Yaf2 YY1-associated factor 2, Mus musculus [Q99LW6]

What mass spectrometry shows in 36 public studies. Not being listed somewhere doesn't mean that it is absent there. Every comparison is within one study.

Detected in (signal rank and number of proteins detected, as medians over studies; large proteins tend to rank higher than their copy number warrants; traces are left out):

spinal cord stem cell cultures: no. 3100 of 7700 (1 study)
retina: no. 2900 of 6100 (3 studies, 2500 to 3400)
E0771 cells: no. 2900 of 6000 (1 study)
microglia: no. 3200 of 7000 (1 study)
cytotoxic T cells: no. 3800 of 6800 (2 studies, 3600 to 4100)
CD4+ T cells: no. 3800 of 6100 (1 study)
pancreatic cancer cells: no. 4100 of 7100 (1 study)
brain: no. 3800 of 5900 (2 studies, 3200 to 4400)
embryonic fibroblasts: no. 4800 of 8800 (3 studies, 4300 to 5700)
heart: no. 3800 of 5500 (1 study)
cancer-associated fibroblasts: no. 3800 of 5500 (1 study)
muscle stem cells: no. 4300 of 6900 (1 study)
B cells: no. 4700 of 7500 (1 study)
ovary: no. 4900 of 7900 (1 study)
CD8+ T cells: no. 5000 of 7900 (1 study)
posterior presomitic mesoderm: no. 5000 of 7400 (1 study)
T cells: no. 5100 of 7400 (1 study)
somites: no. 5300 of 7800 (1 study)
testis: no. 6000 of 8600 (3 studies, 3500 to 6600)

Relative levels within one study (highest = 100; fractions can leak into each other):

microglia 100, BV-2 cells 10
fractions of neural stem cells: nucleus 100, whole 42, cytosol 29

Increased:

splenic follicular B cells from mice, sorted and activated in culture with anti-IgM and IL-4 for 24 h | Myc knockout vs control | 2.2-fold (n=3)
primary B cells from mouse lymph nodes | activated vs naive | 2.7-fold (n=3)
CD19+ B cells sorted from lymph nodes of adult C57BL/6 mice | LPS and IL-4 (24 h) vs naive | 2.4-fold (n=3)
B cells purified from lymph nodes of adult C57BL/6 mice | anti-CD40 + IL-4 (40 h) vs naive | 3.6-fold (n=3)
B cells purified from lymph nodes of adult C57BL/6 mice | anti-IgM (40 h) vs naive | 2.8-fold (n=3)
B cells purified from lymph nodes of adult C57BL/6 mice | anti-IgM + anti-CD40 (40 h) vs naive | 3.8-fold (n=3)
B cells purified from lymph nodes of adult C57BL/6 mice | anti-IgM + anti-CD40 + IL-4 (40 h) vs naive | 5.1-fold (n=3)
B cells purified from lymph nodes of adult C57BL/6 mice | anti-IgM + IL-4 (40 h) vs naive | 5.1-fold (n=3)
cultured mouse keratinocytes co-cultured with dermal fibroblasts | Foxn1 overexpression vs GFP control, both in normoxia | 1.6-fold
cultured mouse keratinocytes co-cultured with dermal fibroblasts | Foxn1 overexpression vs GFP control, both in hypoxia | 2.9-fold
mouse NIH-3T3 fibroblasts | valinomycin vs vehicle | quantified only in Valinomycin (n=3)

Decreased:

splenic CD23+ B cells from mice, purified and stimulated in vitro | TLR9 ligand added vs none, in wild-type B cells stimulated with anti-IgM and anti-CD40 | 1.3-fold (n=4)
mouse embryonic fibroblasts and early iPSC colonies during reprogramming with Yamanaka factors | CYLD-deficient vs wild-type, day 3 of reprogramming | quantified only in WT day 3 (n=3)
mouse embryonic fibroblasts and early iPSC colonies during reprogramming with Yamanaka factors | day 3 vs day 0 of reprogramming, wild-type | 3.3-fold (n=3)
liver of male C57BL/6 mice | NPLC0393 vs no NPLC0393, both with CCl4 | 1.4-fold (n=3)
Wnk1 fl/- MLL-AF9 mouse leukaemia cells grown in culture | 4-hydroxytamoxifen-induced Wnk1 deletion vs ethanol | 1.3-fold (n=4)

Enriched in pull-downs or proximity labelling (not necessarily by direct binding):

anti-HA pull-downs from mouse B3 pre-B cells | HA-IKZF1 wild-type pull-down vs control cells pull-down | quantified only in IKZF1 wild type (n=3)
biotin-phenol proximity-labeled streptavidin pull-downs from AAV-infected primary mouse cortical neurons | APEX2-CDK3 proximity labeling vs control AAV | 6.1-fold (n=3)

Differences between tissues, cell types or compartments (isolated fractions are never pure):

mouse neural stem cells | nucleus vs whole cell input | 2-fold higher (n=4)
mouse neural stem cells | nucleus vs cytosol | 3-fold higher (n=4)

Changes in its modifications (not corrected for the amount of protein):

Y22 phosphotyrosine (Q99LW6): mouse NMuMG mammary epithelial cells stably expressing the indicated construct | Fgfr2 lacking exon 18 vs full-length Fgfr2 | 3.2-fold higher (n=3)